Title: Cer 18:0;O3/18:0

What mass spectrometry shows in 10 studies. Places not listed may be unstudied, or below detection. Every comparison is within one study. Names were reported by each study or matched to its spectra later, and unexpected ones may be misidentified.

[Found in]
* bone (Homo sapiens) — 1 study
* A375 cells (Homo sapiens) — 1 study
* MIA PaCa-2 cells (Homo sapiens) — 1 study
* dorsolateral prefrontal cortex (Homo sapiens) — 1 study
* feces (Mus musculus) — 1 study
* skeletal muscle (Mus musculus) — 1 study
* small intestine (Mus musculus) — 1 study
* ear skin (Mus musculus) — 1 study
* liver (Mus musculus) — 1 study
* liver tumor (Mus musculus) — 1 study
* bone marrow-derived macrophages (Mus musculus) — 1 study

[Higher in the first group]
* adipose tissue of wild-caught male Mozambique tilapia from Loskop Dam | pansteatitis vs healthy, in males | 93x (n=9)
* bone marrow-derived macrophages from mice | hippuric acid pre-treatment vs none, both stimulated with LPS plus IFNγ | 1.6x (n=4)
* ear skin of mice at 10 weeks of age | Spade vs wild type at 10 weeks | 1.8x (n=3)

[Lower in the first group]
* bone marrow-derived macrophages from mice | LPS plus IFNγ vs untreated | 5.3x (n=4)
* human feces | colorectal cancer vs healthy controls | 1.7x (n=30)